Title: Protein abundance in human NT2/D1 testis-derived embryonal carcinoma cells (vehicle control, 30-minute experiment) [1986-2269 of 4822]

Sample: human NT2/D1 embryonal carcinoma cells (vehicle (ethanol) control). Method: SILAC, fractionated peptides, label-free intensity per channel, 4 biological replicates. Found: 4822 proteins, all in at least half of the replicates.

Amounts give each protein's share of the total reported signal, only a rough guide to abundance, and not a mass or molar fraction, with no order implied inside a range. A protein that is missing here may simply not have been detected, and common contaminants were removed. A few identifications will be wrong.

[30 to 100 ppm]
- ACBD3
- ADISSP
- AIP
- AKR7A2
- AP3M1
- APOBEC3C
- ARFGAP2
- ARFIP1
- ARHGAP17
- ARL6IP4
- ARMC1
- ATG4B
- ATP2B1
- ATP6AP2
- ATP6V0A1
- ATP6V1G1
- ATXN2
- BEND3
- BOD1L1
- BOP1
- BRAT1
- BTN2A1/ARHGAP24
- CAB39
- CADM2/CFAP57
- CAP2
- CARD9/STK32C
- CASP3
- CBFB
- CBL
- CBX1
- CCDC12
- CCL8
- CCNK
- CD2AP
- CD2BP2
- CDC34
- CDK18
- CDK4
- CDS2
- CEP170
- CFDP1
- CHMP4A
- CHP1
- CHTOP
- CLASP2
- CLEC7A
- CMBL
- COL18A1
- COMT
- CRISPLD1/GABRG2
- CWC27
- DAD1
- DCLK1
- DCUN1D1
- DDI2
- DDX20
- DDX41
- DDX50
- DGKI
- DHX16
- DHX29
- DNAJC11
- DNAJC17
- DNAJC3
- DNMT3A
- DRAP1
- DTD1
- EHD4
- EIF2B1
- ERVK-19/VSTM5
- EXOC3L4
- EXOSC4
- FAM162A
- FAM3C
- FIBP
- FIP1L1
- FNBP1L
- GAA
- GFPT2
- GFUS
- GHDC
- GNG5
- GOLPH3
- GOLPH3L
- GPATCH4
- GPX7
- GRK6
- GTF2F2
- GTF3C3
- H2BC21/H2BC17/H2BC11/…
- HGS
- HMBS
- HTATSF1
- IK
- ILVBL
- INF2
- ITM2C
- KIF11
- KLRG1/EPN2
- KNTC1
- KYAT3
- LIG1
- LIMS1
- LRWD1
- MAP4K4
- MEX3D
- MFAP1
- MIS18A
- MOB4
- MSTO1
- NDC1
- NDUFB4
- NELFB
- NIT1
- NOP9
- NOSIP
- NT5C2
- NUBP1
- NUDCD1
- ORC2
- OSBPL9
- PAAF1
- PACSIN3
- PAIP1
- PAPOLA
- PARPBP/GPRIN1/ZNF280B/…
- PARVA
- PCID2
- PDCD11
- PEF1
- PLA2G4F
- PLEKHA1/RTN2
- PLK1
- PLS1
- PMVK
- PNO1
- POLE
- PPIL1
- PPP2R1B
- PPP6R3
- PRKAR1B
- PSMD9
- PSME2
- PSME3IP1
- PTPRF
- PXN
- QRICH1
- RAB3B
- RAB5A
- RABL6
- RAP1B
- RBM3
- RDH11
- RNF126
- RPL7L1
- RPRD1A
- SCARF1/TCTN1
- SETDB1
- SINHCAF
- SIRT1
- SMN1
- SPC25
- SPCS3
- SSR1
- STAG2
- STRN4
- SV2A
- SYNE1/TMEM220/GFRA1
- SYVN1
- TADA2A
- TMA16
- TMCO1
- TMED2
- TMEM41B
- TOE1
- TP53I3
- TRIM25
- TRIP13
- TUBA4A
- TWF1
- UBA5
- UBE2A
- UBQLN2
- UBR5
- UFM1
- UHRF1
- USP15
- VPS4B
- WASHC2A
- WDR26
- WDR36
- WDR4
- XPNPEP1
- YLPM1
- ZNF383
- ZNF79

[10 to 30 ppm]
- ABCD1
- ACTR5
- AFDN
- AHCTF1
- ARPC5
- ATP5MK
- CCDC50
- CCDC66
- CFAP20
- CFAP298
- CHEK1
- CIAO2B
- CNOT2
- COPS7B
- CSTF3
- DCUN1D5
- DERA
- DNAJC19
- EFL1
- ENY2
- EPN1
- EPS15
- EXOSC6
- FN1
- FTO
- GABARAPL2
- GAP43
- GAPVD1
- GID8
- GLMN
- GTF2E2
- HEXA
- HEXIM1
- IGFBP2
- KIFBP
- KLHL7
- KRAS/HRAS
- MAK16
- MBOAT7
- MCL1
- METTL3
- MS4A12
- NHEJ1
- NLE1
- NRBP1
- NXN
- OR1L3
- PARD3
- PARN
- PIPOX
- PLPBP
- POLR1B
- PPIG
- PPM1B
- PPP6C
- PRIM1
- PRKAR2B
- PRR14L
- PSME1
- PTGR1
- RABGGTB
- RAP2B
- RNASEH2A
- RPF2
- SAP18
- SHC1
- SLTM
- SLX9
- SMCHD1
- SNX1
- SRPK1
- SRPRA
- SSU72
- STK39
- SUMF2
- TCEAL4
- TELO2
- TIMM8B
- TM9SF3
- TMED7/TICAM2
- TRAPPC5
- TRIM24
- TRIR
- TUBGCP3
- TXNDC9
- UNG
- URB1
- VPS25